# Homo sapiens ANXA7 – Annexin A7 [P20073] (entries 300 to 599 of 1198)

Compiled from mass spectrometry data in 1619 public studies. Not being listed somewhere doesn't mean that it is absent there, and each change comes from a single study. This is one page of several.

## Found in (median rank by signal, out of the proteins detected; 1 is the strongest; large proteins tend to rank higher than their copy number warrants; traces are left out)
- primary hepatocytes — rank 690 of 4900 (3 studies, 620 to 1700)
- PEER cells — rank 580 of 3400 (1 study)
- MOLT-16 cells — rank 570 of 3400 (1 study)
- hepatocyte-like cells — rank 570 of 3300 (1 study)
- left ventricle myocardium — rank 520 of 2700 (2 studies, 430 to 610)
- trophoblast stem cells — rank 720 of 5200 (2 studies, 660 to 780)
- THP-1 macrophages (Homo sapiens with Vaccinia virus) — rank 840 of 7200 (1 study)
- monocyte-derived dendritic cells — rank 460 of 2100 (1 study)
- anterior lens capsule — rank 740 of 5500 (1 study)
- skin — rank 430 of 1900 (14 studies, middle half 360 to 550)
- KARPAS-45 cells — rank 580 of 3400 (1 study)
- iPSC-derived myoblasts — rank 760 of 5700 (1 study)
- MDA-MB-468 cells — rank 750 of 5600 (5 studies, 360 to 1400)
- DKFZ-BT40 cells — rank 760 of 5600 (1 study)
- patient-derived glioblastoma cells — rank 640 of 4100 (1 study)
- bone marrow — rank 620 of 3800 (2 studies, 590 to 660)
- NCI-H1975 cells — rank 750 of 5500 (2 studies, 480 to 1000)
- tumor-associated macrophages — rank 690 of 4700 (2 studies, 650 to 730)
- medulloblastoma tumor — rank 920 of 8300 (1 study)
- limbal epithelial stem cells — rank 650 of 4100 (1 study)
- KGN cells — rank 640 of 4100 (3 studies, 430 to 970)
- blood platelets — rank 440 of 1900 (3 studies, 340 to 500)
- A549-hACE2 cells (Homo sapiens with Severe acute respiratory syndrome coronavirus 2) — rank 830 of 6700 (1 study)
- SKM-1 cells — rank 780 of 6000 (1 study)
- meningioma — rank 410 of 1600 (2 studies, 350 to 460)
- colorectal tumor — rank 640 of 4000 (5 studies, 590 to 1300)
- pelvis bone marrow — rank 750 of 5500 (1 study)
- low-density neutrophils — rank 580 of 3200 (1 study)
- sonicate fluid — rank 530 of 2700 (1 study)
- Calu-3 cells (Homo sapiens with Severe acute respiratory syndrome coronavirus 2) — rank 880 of 7400 (4 studies, 480 to 1300)
- OPM-2 cells — rank 920 of 8100 (1 study)
- Caco-2 cells (Homo sapiens with Severe acute respiratory syndrome coronavirus 2) — rank 720 of 5100 (4 studies, 650 to 940)
- QBI-293 cells — rank 850 of 7000 (1 study)
- CFPAC-1 cells — rank 480 of 2200 (2 studies, 420 to 540)
- acute myeloid leukemia cells — rank 670 of 4300 (1 study)
- A-498 cells — rank 750 of 5300 (2 studies, 480 to 1000)
- skull bone marrow — rank 680 of 4300 (1 study)
- HL-60 cells — rank 690 of 4600 (6 studies, 460 to 860)
- SK-BR-3 cells — rank 770 of 5600 (3 studies, 720 to 800)
- rectal cancer — rank 650 of 4000 (1 study)
- RPE1 cells — rank 570 of 3000 (5 studies, 520 to 1100)
- EA.hy926 cells — rank 910 of 7900 (2 studies, 550 to 1300)
- C1R cells — rank 490 of 2200 (1 study)
- SK-MEL-28 cells — rank 860 of 7000 (2 studies, 710 to 1000)
- Panc 10.05 cells — rank 760 of 5500 (1 study)
- articular cartilage — rank 640 of 3800 (2 studies, 300 to 980)
- U2OS cells — rank 730 of 5000 (19 studies, middle half 560 to 960)
- HGEK-16 gingival keratinocytes (Homo sapiens with Aggregatibacter aphrophilus) — rank 600 of 3300 (1 study)
- stem cell-derived islets — rank 710 of 4700 (1 study)
- GAMG cells — rank 870 of 7000 (2 studies, 720 to 1000)
- MCF7 cells — rank 670 of 4200 (35 studies, middle half 590 to 860)
- visceral adipose tissue — rank 490 of 2300 (3 studies, 450 to 600)
- HT-1080 cells — rank 740 of 5000 (5 studies, 530 to 1600)
- microglia — rank 880 of 7200 (1 study)
- ovary — rank 630 of 3600 (2 studies, 440 to 820)
- MOLT-4 cells — rank 780 of 5600 (2 studies, 720 to 850)
- T47D cells — rank 690 of 4300 (8 studies, middle half 460 to 880)
- JSQ-3 cells — rank 600 of 3300 (1 study)
- N/TERT keratinocytes — rank 730 of 4700 (1 study)
- ascending colon — rank 500 of 2300 (1 study)
- Hep3B2.1-7 cells — rank 860 of 6600 (1 study)
- testis — rank 660 of 3900 (2 studies, 620 to 700)
- OVCAR-8 cells — rank 830 of 6000 (3 studies, 450 to 1300)
- SiHa cells — rank 400 of 1400 (1 study)
- SNU-387 cells — rank 850 of 6300 (2 studies, 690 to 1000)
- HFF-1 cells — rank 730 of 4700 (4 studies, 590 to 1300)
- myospheres — rank 530 of 2500 (1 study)
- subcutaneous adipose tissue — rank 600 of 3100 (4 studies, 400 to 820)
- spleen — rank 610 of 3200 (1 study)
- right ventricle myocardium — rank 550 of 2600 (1 study)
- foreskin fibroblasts — rank 590 of 3000 (3 studies, 490 to 940)
- tumor — rank 850 of 6200 (1 study)
- GP2d cells — rank 850 of 6200 (1 study)
- epiretinal membrane — rank 360 of 1200 (1 study)
- metastatic pancreatic ductal adenocarcinoma tumor — rank 900 of 7000 (1 study)
- 22Rv1 cells — rank 770 of 5100 (9 studies, middle half 700 to 930)
- gingival crevicular fluid (Homo sapiens with microbial community) — rank 530 of 2500 (1 study)
- skin epidermis — rank 170 of 240 (1 study)
- skeletal muscle fibers — rank 520 of 2300 (6 studies, 300 to 1100)
- nasal mucosa — rank 530 of 2400 (2 studies, 430 to 640)
- RPMI-8226 cells — rank 750 of 4900 (3 studies, 620 to 960)
- EBC-1 cells — rank 760 of 5000 (2 studies, 720 to 800)
- HSB-2 cells — rank 620 of 3300 (1 study)
- heart left ventricle — rank 600 of 3100 (5 studies, 430 to 1000)
- T2 cells — rank 740 of 4700 (1 study)
- CCRF-CEM cells — rank 650 of 3600 (1 study)
- pancreatic tumor stroma — rank 480 of 1900 (1 study)
- RMG-1 cells — rank 550 of 2500 (1 study)
- HGEK-16 gingival keratinocytes (Homo sapiens with Aggregatibacter actinomycetemcomitans) — rank 630 of 3300 (1 study)
- HFE145 cells — rank 530 of 2400 (1 study)
- cerebral cortex — rank 810 of 5500 (5 studies, 280 to 1200)
- colon organoids — rank 800 of 5400 (2 studies, 780 to 830)
- RS4;11 cells — rank 830 of 5800 (1 study)
- LP-1 cells — rank 990 of 8100 (1 study)
- Capan-2 cells — rank 540 of 2400 (3 studies, 460 to 580)
- terminal ileum — rank 430 of 1500 (1 study)
- patient-derived tumoroids — rank 890 of 6600 (1 study)
- muscle-tendon tissue — rank 600 of 3000 (1 study)
- lung — rank 610 of 3100 (11 studies, middle half 440 to 810)
- SK-MEL-147 cells — rank 980 of 8000 (1 study)
- HBEC3-KT cells — rank 750 of 4600 (1 study)
- hippocampus — rank 710 of 4100 (4 studies, 360 to 920)
- bronchial epithelial cells (Homo sapiens with Severe acute respiratory syndrome coronavirus 2) — rank 810 of 5400 (1 study)
- induced hepatocytes — rank 840 of 5900 (1 study)
- H226 cells — rank 620 of 3100 (1 study)
- neuroepithelial stem cells — rank 630 of 3200 (1 study)
- BT40 cells — rank 760 of 4600 (1 study)
- MUTZ-3 cells — rank 720 of 4200 (1 study)
- HFFF2 cells — rank 910 of 6700 (1 study)
- placental villi — rank 630 of 3200 (1 study)
- SUM159PT cells — rank 830 of 5600 (6 studies, 600 to 1300)
- MM6 cells — rank 860 of 5900 (1 study)
- JJN-3 cells — rank 1000 of 8400 (1 study)
- SQ20B cells — rank 630 of 3200 (1 study)
- bone marrow mesenchymal stromal cells — rank 770 of 4800 (2 studies, 490 to 1100)
- LM2 cells — rank 960 of 7400 (1 study)
- kidney — rank 580 of 2700 (10 studies, middle half 410 to 720)
- cardiac endothelial cells — rank 1000 of 8400 (1 study)
- astrocytes — rank 700 of 4000 (3 studies, 640 to 2000)
- lentoid bodies — rank 1000 of 8700 (1 study)
- pancreatic stroma — rank 500 of 2000 (1 study)
- skeletal muscle — rank 520 of 2100 (17 studies, middle half 400 to 580)
- HUVEC — rank 870 of 6000 (7 studies, 680 to 1300)
- appendix — rank 500 of 2000 (1 study)
- iPSC-derived astrocytes (Homo sapiens with JC polyomavirus) — rank 980 of 7600 (1 study)
- MOLM-13 cells — rank 780 of 4800 (4 studies, 450 to 1400)
- medulloblastoma — rank 990 of 7700 (2 studies, 880 to 1100)
- ECRF24 cells — rank 650 of 3300 (1 study)
- tubulointerstitium — rank 400 of 1300 (1 study)
- HPNE cells — rank 800 of 4900 (1 study)
- LPS141 cells — rank 920 of 6600 (1 study)
- lung airway cells — rank 440 of 1500 (1 study)
- hippocampal graft (Homo sapiens with Mus musculus) — rank 990 of 7600 (1 study)
- ALL-SIL cells — rank 650 of 3300 (1 study)
- telencephalic organoids — rank 880 of 5900 (1 study)
- hepatocytes — rank 680 of 3500 (7 studies, 600 to 1400)
- sweat — rank 350 of 920 (2 studies, 340 to 350)
- LOUCY cells — rank 690 of 3600 (1 study)
- HPAF-II cells — rank 590 of 2700 (3 studies, 470 to 820)
- vertebra bone marrow — rank 840 of 5400 (1 study)
- oral squamous cell carcinoma tissue — rank 470 of 1700 (1 study)
- pheochromocytoma cells — rank 690 of 3600 (1 study)
- cultured cancer cells — rank 1000 of 8300 (1 study)
- AC16 cells (Homo sapiens with Severe acute respiratory syndrome coronavirus 2) — rank 760 of 4400 (1 study)
- enteroids — rank 910 of 6300 (1 study)
- mesenchymal stem cells — rank 800 of 4800 (4 studies, 470 to 920)
- H292 cells — rank 470 of 1700 (1 study)
- HCCLM3 cells — rank 880 of 5800 (1 study)
- placental villi (Homo sapiens with Zika virus) — rank 660 of 3200 (1 study)
- RC-K8 cells — rank 1000 of 7800 (1 study)
- 143B cells — rank 780 of 4500 (1 study)
- KG-1a cells — rank 900 of 6000 (1 study)
- substantia nigra — rank 660 of 3200 (4 studies, 490 to 1600)
- brainstem — rank 740 of 4000 (1 study)
- AML cells — rank 910 of 6000 (3 studies, 410 to 1100)
- H4 neuroglioma cells — rank 690 of 3500 (1 study)
- bone marrow mesenchymal stem cells — rank 740 of 4000 (3 studies, 600 to 950)
- differentiated neurons — rank 670 of 3200 (1 study)
- RKO cells — rank 860 of 5200 (9 studies, middle half 760 to 1000)
- liver endothelial cells — rank 1100 of 8400 (1 study)
- olfactory bulb — rank 650 of 3000 (2 studies, 630 to 680)
- Huh7 cells — rank 980 of 6900 (13 studies, middle half 670 to 1500)
- blood — rank 360 of 950 (3 studies, 180 to 520)
- monocyte-derived macrophages — rank 740 of 3900 (10 studies, middle half 620 to 900)
- Huh1 cells — rank 910 of 5900 (2 studies, 590 to 1200)
- colon mucosa — rank 730 of 3700 (4 studies, 540 to 1300)
- 92-1 cells — rank 650 of 2900 (1 study)
- intestinal epithelial cell monolayers — rank 880 of 5500 (1 study)
- U1 cells (Homo sapiens with Human immunodeficiency virus 1) — rank 960 of 6400 (1 study)
- Caki-1 cells — rank 560 of 2200 (3 studies, 400 to 710)
- CaOV3 cells — rank 860 of 5000 (1 study)
- urothelial cells — rank 1000 of 7500 (1 study)
- HPB-ALL cells — rank 690 of 3200 (1 study)
- HGEK-16 gingival keratinocytes (Homo sapiens with Aggregatibacter aphrophilus with Aggregatibacter actinomycetemcomitans) — rank 700 of 3300 (1 study)
- skeletal muscle myotubes — rank 710 of 3400 (2 studies, 540 to 880)
- jejunal enterocytes — rank 950 of 6200 (1 study)
- MKN45 cells — rank 600 of 2400 (1 study)
- heart — rank 640 of 2800 (5 studies, 450 to 710)
- Ewing sarcoma xenograft tumors (Homo sapiens with Mus musculus) — rank 910 of 5600 (1 study)
- HT-29 cells — rank 1000 of 7100 (6 studies, 770 to 1400)
- imBMEP-A cells — rank 720 of 3500 (1 study)
- dermal microvascular endothelial cells — rank 990 of 6700 (2 studies, 740 to 1200)
- valve interstitial cells — rank 1100 of 7600 (1 study)
- OVCAR-3 cells — rank 1000 of 7300 (3 studies, 1000 to 1500)
- fibroblasts (Homo sapiens with Murine respirovirus) — rank 1000 of 7300 (1 study)
- BT-549 cells — rank 940 of 5900 (4 studies, 790 to 1900)
- MIA PaCa-2 cells — rank 870 of 5100 (13 studies, middle half 680 to 1200)
- RT-112 cells — rank 620 of 2600 (2 studies, 500 to 740)
- thyroid — rank 540 of 1900 (3 studies, 410 to 1100)
- urothelial cells (Homo sapiens with BK polyomavirus) — rank 1100 of 7500 (1 study)
- CD8+ T cell clones — rank 660 of 2800 (1 study)
- umbilical vein endothelial cells — rank 790 of 4100 (6 studies, 600 to 1600)
- tumor pericytes — rank 920 of 5600 (1 study)
- sputum — rank 580 of 2200 (2 studies, 490 to 680)
- HaCaT cells — rank 620 of 2500 (9 studies, middle half 540 to 710)
- medulla-derived Silk-Ovarioids — rank 300 of 580 (1 study)
- Ishikawa cells — rank 910 of 5400 (2 studies, 640 to 1200)
- NB4 cells — rank 880 of 4900 (2 studies, 800 to 950)
- cortex-derived Silk-Ovarioids — rank 300 of 580 (1 study)
- premotor cortex — rank 760 of 3700 (1 study)
- mesangial cells — rank 1000 of 6800 (1 study)
- HCT116 cells — rank 910 of 5300 (33 studies, middle half 760 to 1100)
- hepatocyte spheroids — rank 710 of 3200 (3 studies, 680 to 1100)
- cholangiocytes — rank 1100 of 7500 (1 study)
- oral squamous cell carcinoma — rank 850 of 4600 (1 study)
- kidney endothelial cells — rank 1200 of 8500 (1 study)
- A549-ACE2 cells — rank 950 of 5700 (3 studies, 740 to 1100)
- bone marrow mesenchymal progenitor cells — rank 740 of 3500 (1 study)
- lung endothelial cells — rank 1200 of 8500 (1 study)
- SW480 cells — rank 1000 of 6500 (9 studies, middle half 680 to 1100)
- paraganglioma — rank 750 of 3500 (1 study)
- NCI-H1568 cells — rank 1100 of 7200 (1 study)
- A549-ACE2 cells (Homo sapiens with Severe acute respiratory syndrome coronavirus 2) — rank 960 of 5700 (3 studies, 710 to 1100)
- naive pluripotent stem cells — rank 830 of 4300 (1 study)
- bile duct — rank 860 of 4600 (1 study)
- MDA-MB-231 cells — rank 820 of 4100 (40 studies, middle half 590 to 990)
- T-ALL cells — rank 880 of 4800 (2 studies, 570 to 1200)
- AML blasts — rank 970 of 5800 (2 studies, 380 to 1600)
- hCMEC/D3 cells — rank 950 of 5500 (2 studies, 840 to 1000)
- LS174T cells — rank 880 of 4700 (2 studies, 720 to 1000)
- JHOC-5 cells — rank 1100 of 6900 (2 studies, 800 to 1300)
- 786-O cells — rank 560 of 1900 (2 studies, 450 to 660)
- brain endothelial cells — rank 1200 of 8500 (1 study)
- HGEK-16 gingival keratinocytes — rank 710 of 3100 (1 study)
- SUIT-2 cells — rank 620 of 2300 (2 studies, 490 to 740)
- VL-17A cells — rank 1000 of 6100 (1 study)
- MEG-01 cells — rank 1100 of 7300 (2 studies, 900 to 1300)
- cerebellar cortex — rank 500 of 1500 (1 study)
- testicular peritubular cells — rank 660 of 2600 (2 studies, 630 to 680)
- breast — rank 620 of 2300 (6 studies, 490 to 750)
- LS1034 cells — rank 1200 of 7900 (1 study)
- WM-266-4 cells — rank 650 of 2500 (1 study)
- AGS cells — rank 950 of 5300 (3 studies, 870 to 1000)
- HFFF-TERT fibroblasts (Homo sapiens with human cytomegalovirus) — rank 990 of 5800 (1 study)
- ARPE-19 cells — rank 1100 of 6600 (2 studies, 760 to 1400)
- A549 cells (Homo sapiens with Severe acute respiratory syndrome coronavirus 2) — rank 830 of 4100 (4 studies, 680 to 1000)
- DAOY cells — rank 1000 of 5900 (2 studies, 740 to 1300)
- KBM-7 cells — rank 1100 of 7500 (1 study)
- white matter — rank 670 of 2600 (5 studies, 300 to 750)
- hematopoietic stem cells — rank 770 of 3500 (1 study)
- HEK293 Flp-In cells — rank 1200 of 8400 (1 study)
- PNT1A cells — rank 960 of 5300 (1 study)
- cardiac fibroblasts — rank 750 of 3200 (2 studies, 740 to 750)
- U937 cells — rank 970 of 5400 (6 studies, 730 to 1400)
- frontal cortex — rank 780 of 3500 (6 studies, 430 to 1600)
- Jurkat cells — rank 1000 of 6200 (17 studies, middle half 700 to 1300)
- endothelial cells — rank 870 of 4300 (1 study)
- WI-38 cells — rank 670 of 2500 (1 study)
- 293T cells (Homo sapiens with Severe acute respiratory syndrome coronavirus 2) — rank 1200 of 7600 (1 study)
- HEL92.1.7 cells — rank 1000 of 5800 (1 study)
- SCaBER cells — rank 980 of 5400 (1 study)
- synovial fibroblasts — rank 850 of 4100 (2 studies, 360 to 1300)
- WPMY-1 cells — rank 740 of 3100 (1 study)
- ERα-CALUX cells — rank 920 of 4700 (1 study)
- iPSC-derived endothelial cells — rank 1100 of 6700 (1 study)
- seminal plasma — rank 370 of 780 (1 study)
- H9 embryonic stem cells — rank 900 of 4600 (1 study)
- pancreatic duct-like organoids — rank 970 of 5200 (2 studies, 500 to 1400)
- UM-UC-3 cells — rank 870 of 4100 (2 studies, 680 to 1100)
- SUP-T1 cells — rank 700 of 2700 (2 studies, 610 to 790)
- HepG2 cells — rank 1100 of 6200 (19 studies, middle half 870 to 1500)
- HEL cells — rank 1000 of 5500 (1 study)
- H1792 cells — rank 730 of 2900 (1 study)
- intestinal organoid monolayers (Homo sapiens with microbial community) — rank 1100 of 6300 (1 study)
- organotypic epidermis — rank 1100 of 6700 (1 study)
- iPSC-derived macrophages — rank 910 of 4500 (4 studies, 600 to 2200)
- UT-7 cells — rank 1000 of 5900 (1 study)
- HMC3 cells — rank 1200 of 8100 (2 studies)
- intracranial artery — rank 280 of 420 (1 study)
- bone marrow plasma cells — rank 960 of 4900 (2 studies, 630 to 1300)
- SK-N-SH cells (Homo sapiens with Severe acute respiratory syndrome coronavirus 2) — rank 930 of 4600 (1 study)
- thymus — rank 760 of 3100 (1 study)
- Ramos cells — rank 920 of 4500 (5 studies, 520 to 920)
- EOL-1 cells — rank 1000 of 5900 (1 study)
- BPH1 cells — rank 550 of 1600 (1 study)
- A431/CCKBR cells — rank 820 of 3500 (1 study)
- tonsil — rank 820 of 3600 (2 studies, 810 to 840)
- podocytes — rank 710 of 2700 (2 studies, 410 to 1000)
- THP-1 cells (Homo sapiens with Semliki Forest virus) — rank 970 of 4900 (1 study)
- pancreatic stellate cells — rank 730 of 2800 (2 studies, 630 to 820)
- breast lobules — rank 420 of 900 (1 study)
- olfactory mucosa — rank 800 of 3300 (1 study)
- T24 cells — rank 760 of 3000 (3 studies, 390 to 970)
- HPDE cells — rank 700 of 2500 (1 study)
- HPAC cells — rank 680 of 2400 (3 studies, 520 to 1100)
- blood outgrowth endothelial cells — rank 1300 of 8300 (1 study)
- KYSE-270 cells — rank 1300 of 8300 (1 study)
- UPMD2 cells — rank 790 of 3200 (1 study)
- endometrium — rank 880 of 4000 (1 study)
- myoblasts — rank 730 of 2700 (2 studies, 530 to 920)
- cardiac microtissue — rank 810 of 3300 (1 study)
- Huh7 cells (Homo sapiens with Severe acute respiratory syndrome coronavirus 2) — rank 1100 of 5900 (2 studies, 710 to 1500)
- low-grade serous ovarian carcinoma cell lines — rank 1100 of 5500 (1 study)
- iPSC-derived skeletal muscle cells — rank 490 of 1200 (1 study)
- sural nerve — rank 430 of 920 (1 study)
- NCI-H1650 cells — rank 830 of 3300 (1 study)
- colon cancer cells — rank 1100 of 6100 (1 study)
- giant cell tumor of bone cells — rank 1200 of 7000 (1 study)
- SK-MEL-2 cells — rank 1200 of 6600 (1 study)
- PL-21 cells — rank 1100 of 5700 (1 study)